**CCT8 T-complex protein 1 subunit theta in Sus scrofa [I3LCA2]**

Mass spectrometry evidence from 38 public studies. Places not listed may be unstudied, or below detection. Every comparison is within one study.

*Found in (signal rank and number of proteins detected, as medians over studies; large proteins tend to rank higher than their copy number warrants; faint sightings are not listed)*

endometrium; no. 81 of 5100 (1 study)
pancreatic ductal organoids; no. 120 of 8300 (1 study)
peripheral blood mononuclear cells; no. 80 of 2800 (1 study)
IPEC-J2 cells; no. 77 of 2000 (1 study)
IPEC-J2 cells (Sus scrofa with Salmonella enterica); no. 87 of 2100 (1 study)
granulosa cells; no. 120 of 3700 (2 studies, 54 to 180)
cecum; no. 170 of 3500 (1 study)
left atrium; no. 220 of 5200 (1 study)
anterior pituitary cells; no. 250 of 6400 (1 study)
right atrium; no. 230 of 5200 (1 study)
left ventricle; no. 220 of 5000 (1 study)
caudate nucleus; no. 260 of 5100 (1 study)
sperm; no. 150 of 1800 (1 study)
cerebral cortex; no. 250 of 4600 (1 study)
bladder urothelium; no. 83 of 490 (1 study)
airway leukocytes; no. 200 of 2400 (1 study)
kidney; no. 230 of 3300 (1 study)
jejunum (Sus scrofa domesticus with Porcine epidemic diarrhea virus); no. 150 of 1300 (1 study)
right ventricle; no. 300 of 5000 (1 study)
pancreas; no. 350 of 6500 (2 studies, 340 to 350)
longissimus dorsi muscle; no. 320 of 5100 (1 study)
lung upper lobe; no. 250 of 2900 (1 study)
lung lower lobe; no. 270 of 3200 (1 study)
lung; no. 260 of 2800 (2 studies, 110 to 400)
jejunum; no. 200 of 1300 (1 study)
lung; no. 390 of 4200 (2 studies, 230 to 550)
liver; no. 380 of 3700 (2 studies, 280 to 490)
sperm; no. 280 of 1700 (1 study)
duodenum; no. 470 of 3500 (1 study)
jejunum; no. 530 of 3500 (1 study)
stomach fundus; no. 470 of 2400 (1 study)
heart; no. 470 of 2400 (1 study)
small intestine submucosa; no. 390 of 1300 (1 study)
ileum; no. 640 of 3300 (1 study)
breast; no. 520 of 2200 (1 study)
stomach pylorus; no. 630 of 3000 (1 study)
heart left ventricle; no. 590 of 2400 (2 studies, 400 to 770)
skeletal muscle; no. 540 of 1900 (2 studies, 470 to 600)
heart; no. 470 of 1400 (1 study)
fermented sausage (Sus scrofa with Lactococcus lactis); no. 570 of 1900 (1 study)
distal colon; no. 810 of 3200 (1 study)
proximal colon; no. 840 of 3500 (1 study)
glomerulus; no. 570 of 1400 (1 study)
blood plasma; no. 670 of 1000 (1 study)
vocal fold; no. 1000 of 1600 (1 study)

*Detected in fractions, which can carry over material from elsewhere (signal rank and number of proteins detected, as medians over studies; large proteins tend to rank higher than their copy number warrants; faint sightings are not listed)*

liver, microsomes; no. 130 of 1600 (1 study)
kidney, cytosol; no. 250 of 1600 (1 study)
liver, microsomes; no. 270 of 1800 (1 study)
liver, cytosol; no. 280 of 1300 (1 study)
gastric parietal cells, stimulation-associated vesicles; no. 600 of 2400 (1 study)
gastric parietal cells, tubulovesicles; no. 610 of 2400 (1 study)